Homo sapiens Dedicator of cytokinesis protein 2 (DOCK2) (entries 1 to 156 of 313)

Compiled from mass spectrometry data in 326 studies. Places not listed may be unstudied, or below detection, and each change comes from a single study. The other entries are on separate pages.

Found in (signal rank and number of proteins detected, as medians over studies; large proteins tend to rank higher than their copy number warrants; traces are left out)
  TEX cells; rank 77 of 6800 (1 study)
  OCI-Ly1 cells; rank 96 of 7900 (1 study)
  CD4+CCR6+ T cells; rank 100 of 5000 (1 study)
  JJN-3 cells; rank 180 of 8400 (1 study)
  T2 cells; rank 130 of 4700 (1 study)
  peripheral blood mononuclear cells; rank 160 of 5900 (5 studies, 93 to 1500)
  pleura; rank 160 of 5500 (1 study)
  lymphoblastoid cells; rank 140 of 3600 (2 studies, 60 to 220)
  THP-1 macrophages (Homo sapiens with Vaccinia virus); rank 210 of 7200 (1 study)
  KBM-7 cells; rank 220 of 7500 (1 study)
  memory T cells; rank 240 of 5500 (1 study)
  nasal mucosa; rank 230 of 4000 (1 study)
  naive T cells; rank 270 of 5400 (1 study)
  CD34+ hematopoietic stem/progenitor cells; rank 330 of 7000 (1 study)
  KG-1 cells; rank 320 of 6000 (1 study)
  CD34+ bone marrow cells; rank 260 of 4100 (1 study)
  neutrophils; rank 230 of 2900 (5 studies, 110 to 1000)
  T-ALL cells; rank 370 of 7500 (1 study)
  SKM-1 cells; rank 340 of 6000 (1 study)
  ME-1 cells; rank 340 of 5800 (1 study)
  PLB-985 cells; rank 340 of 5900 (1 study)
  NCI-H929 cells; rank 430 of 8500 (1 study)
  HMy2.C1R cells; rank 420 of 7700 (1 study)
  monocytes (Homo sapiens with Zika virus); rank 260 of 2800 (1 study)
  MOLT-4 cells; rank 370 of 5600 (2 studies, 270 to 470)
  low-density neutrophils; rank 290 of 3200 (1 study)
  peripheral blood leukocytes; rank 320 of 4100 (1 study)
  RC-K8 cells; rank 450 of 7800 (1 study)
  adipose tissue mast cells; rank 280 of 3000 (1 study)
  peripheral blood leukemia cells; rank 420 of 5600 (3 studies, 370 to 460)
  KG-1a cells; rank 440 of 6000 (1 study)
  induced regulatory T cells; rank 330 of 3500 (1 study)
  U1 cells (Homo sapiens with Human immunodeficiency virus 1); rank 460 of 6400 (1 study)
  skin mast cells; rank 310 of 2900 (1 study)
  Kasumi-1 cells; rank 400 of 4500 (3 studies, 310 to 490)
  EOL-1 cells; rank 460 of 5900 (1 study)
  ML-2 cells; rank 460 of 5800 (1 study)
  blood neutrophils; rank 370 of 3500 (10 studies, middle half 210 to 570)
  peripheral blood AML blasts; rank 480 of 5500 (1 study)
  regulatory T cells; rank 360 of 3100 (1 study)
  conventional CD4+ T cells; rank 350 of 3000 (1 study)
  CD3+ T cells; rank 370 of 3100 (1 study)
  activated CD4+ T cells; rank 390 of 3400 (1 study)
  PL-21 cells; rank 510 of 5700 (1 study)
  SD-1 cells; rank 510 of 5700 (1 study)
  OCI-AML5 cells; rank 530 of 5900 (1 study)
  thymus; rank 380 of 3100 (1 study)
  AML blasts; rank 530 of 5800 (2 studies, 260 to 800)
  PEER cells; rank 420 of 3400 (1 study)
  NALM-6 cells; rank 710 of 8100 (1 study)
  P12-ICHIKAWA cells; rank 470 of 3300 (1 study)
  HL-60 cells; rank 560 of 4600 (6 studies, 230 to 1300)
  synovial membrane; rank 700 of 7000 (1 study)
  SIG-M5 cells; rank 640 of 5800 (1 study)
  acute myeloid leukemia cells; rank 560 of 4300 (1 study)
  monocyte-derived dendritic cells; rank 390 of 2100 (1 study)
  intermediate monocytes; rank 550 of 4100 (1 study)
  MM6 cells; rank 660 of 5900 (1 study)
  CD4+ T cells; rank 630 of 5200 (4 studies, 440 to 1900)
  CD8+ CAR-T cells; rank 700 of 6400 (1 study)
  monocytes; rank 480 of 2900 (4 studies, 380 to 800)
  MOLT-16 cells; rank 510 of 3400 (1 study)
  Burkitt lymphoma tumor; rank 620 of 4900 (1 study)
  Mono-Mac-6 cells; rank 690 of 6000 (1 study)
  RS4;11 cells; rank 680 of 5800 (1 study)
  CCRF-CEM cells; rank 540 of 3600 (1 study)
  JeKo-1 cells; rank 680 of 5500 (1 study)
  HSB-2 cells; rank 530 of 3300 (1 study)
  iPSC-derived microglia; rank 640 of 4800 (4 studies, 47 to 1000)
  HPB-ALL cells; rank 530 of 3200 (1 study)
  vertebra bone marrow; rank 690 of 5400 (1 study)
  sputum; rank 490 of 2600 (1 study)
  KARPAS-45 cells; rank 560 of 3400 (1 study)
  Jurkat cells; rank 730 of 5600 (19 studies, middle half 450 to 1300)
  lymphoma cell lines; rank 960 of 9100 (1 study)
  U937 cells; rank 750 of 5400 (6 studies, 210 to 1100)
  LOUCY cells; rank 620 of 3600 (1 study)
  CD4+ CAR-T cells; rank 740 of 5100 (1 study)
  OCI-AML2 cells; rank 760 of 5200 (2 studies, 690 to 830)
  bronchoalveolar lavage fluid; rank 730 of 4600 (1 study)
  naive B cells; rank 620 of 3300 (2 studies, 460 to 790)
  skin-derived mast cells; rank 700 of 4100 (1 study)
  umbilical cord blood; rank 520 of 2200 (1 study)
  THP-1 macrophages; rank 790 of 4800 (9 studies, middle half 570 to 960)
  macrophages; rank 690 of 3600 (2 studies, 270 to 1100)
  OCI-AML3 cells; rank 760 of 4300 (3 studies, 550 to 2300)
  ALL-SIL cells; rank 670 of 3300 (1 study)
  SeAx cells; rank 730 of 3500 (1 study)
  NB4 cells; rank 880 of 4900 (2 studies, 760 to 990)
  iPSC-derived macrophages; rank 840 of 4500 (4 studies, 290 to 1400)
  CD8+ T cell clones; rank 670 of 2800 (1 study)
  mobilized peripheral blood CD34+ cells; rank 1200 of 8300 (1 study)
  SEM cells; rank 1200 of 8100 (1 study)
  THP-1 cells; rank 880 of 4600 (18 studies, middle half 610 to 1300)
  T cells; rank 800 of 3700 (7 studies, 530 to 1100)
  bone marrow plasma cells; rank 930 of 4900 (2 studies, 440 to 1400)
  kidney cortex; rank 410 of 960 (1 study)
  B cells; rank 730 of 2900 (3 studies, 300 to 1900)
  AML cells; rank 1100 of 5800 (4 studies, 190 to 2700)
  chronic lymphocytic leukemia cells; rank 880 of 3800 (3 studies, 530 to 940)
  vertebra; rank 1100 of 5700 (1 study)
  leukemic stem/progenitor cells; rank 1300 of 7800 (1 study)
  CD8+ T cells; rank 740 of 2600 (3 studies, 490 to 1900)
  tonsil; rank 880 of 3600 (2 studies, 750 to 1000)
  bone marrow leukemic blasts; rank 700 of 2200 (1 study)
  pelvis bone marrow; rank 1100 of 5500 (1 study)
  MM.1S cells; rank 1200 of 5600 (8 studies, middle half 620 to 1600)
  Ramos cells; rank 1100 of 4500 (5 studies, 550 to 1300)
  pelvis; rank 1200 of 5400 (1 study)
  mature monocyte-derived dendritic cells; rank 980 of 3800 (1 study)
  UT-7 cells; rank 1200 of 5900 (1 study)
  MV4-11 cells; rank 1300 of 6300 (6 studies, 640 to 2700)
  THP-1 cells (Homo sapiens with Semliki Forest virus); rank 1100 of 4900 (1 study)
  SUP-T1 cells; rank 840 of 2700 (2 studies, 400 to 1300)
  monocyte-derived mature dendritic cells; rank 1000 of 3900 (1 study)
  OSU-CLL cells; rank 490 of 840 (1 study)
  HEL92.1.7 cells; rank 1300 of 5800 (1 study)
  blood platelets; rank 1100 of 4100 (1 study)
  head and neck squamous cell carcinoma tumor; rank 1600 of 9200 (1 study)
  breast tumor; rank 1300 of 5800 (2 studies, 1300 to 1400)
  RPMI-8226 cells; rank 1400 of 6200 (2 studies, 1100 to 1600)
  MEG-01 cells; rank 1500 of 7300 (2 studies, 1100 to 1800)
  C1R cells; rank 820 of 2200 (1 study)
  monocyte-derived mature dendritic cells (Homo sapiens with Human alphaherpesvirus 1); rank 1100 of 3900 (1 study)
  cultured cancer cells; rank 1700 of 8300 (1 study)
  leukocytes; rank 550 of 880 (1 study)
  mature monocyte-derived dendritic cells (Homo sapiens with human herpesvirus 1); rank 1200 of 3800 (1 study)
  monocyte-derived macrophages; rank 1300 of 4300 (9 studies, middle half 830 to 1500)
  MOLM-13 cells; rank 1400 of 4800 (4 studies, 580 to 2800)
  skull bone marrow; rank 1300 of 4300 (1 study)
  KMS-34 cells; rank 1400 of 4700 (1 study)
  spleen; rank 1200 of 3200 (1 study)
  monocyte-derived mature dendritic cells (Homo sapiens with Human alphaherpesvirus 2); rank 1300 of 3900 (1 study)
  MUTZ-3 cells; rank 1300 of 4200 (1 study)
  tumor-associated macrophages; rank 1400 of 4700 (2 studies, 780 to 2000)
  skull; rank 1400 of 4200 (2 studies, 1200 to 1600)
  microglia; rank 1800 of 7200 (1 study)
  bone marrow; rank 1300 of 3800 (2 studies, 1100 to 1600)
  mesangial cells; rank 1800 of 6800 (1 study)
  mature monocyte-derived dendritic cells (Homo sapiens with human herpesvirus 2); rank 1400 of 3800 (1 study)
  pancreatic tumor; rank 2000 of 8200 (2 studies, 1100 to 2900)
  lung; rank 1900 of 7300 (4 studies, 1100 to 2800)
  pancreas; rank 1900 of 6200 (1 study)
  sonicate fluid; rank 1200 of 2700 (1 study)
  kidney; rank 1600 of 4600 (2 studies, 420 to 2900)
  circulating osteoprogenitor cells; rank 1300 of 2900 (1 study)
  HEL cells; rank 1900 of 5500 (1 study)
  gingival crevicular fluid (Homo sapiens with microbial community); rank 1300 of 2500 (1 study)
  melanoma; rank 2000 of 6100 (2 studies, 710 to 3300)
  surgical drain fluid; rank 1100 of 1700 (1 study)
  drain fluid; rank 1000 of 1500 (1 study)
  THP-1 cells (Homo sapiens with Mycobacterium marinum); rank 1500 of 3100 (1 study)
  3D bone model; rank 1600 of 3300 (1 study)
  bile duct; rank 2000 of 4600 (1 study)
  LP-1 cells; rank 2600 of 8100 (1 study)
  K562 cells; rank 2400 of 6700 (8 studies, middle half 1300 to 3000)